# Danio rerio ATP-dependent RNA helicase (ddx52)

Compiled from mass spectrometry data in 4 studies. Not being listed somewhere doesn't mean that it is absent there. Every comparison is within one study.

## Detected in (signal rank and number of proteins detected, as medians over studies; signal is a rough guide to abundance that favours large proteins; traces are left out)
  embryo; #2700 of 7700 (1 study)
  liver; #2400 of 5200 (1 study)
  PAC2 cells; #3900 of 6400 (1 study)
  larva; #4100 of 6000 (1 study)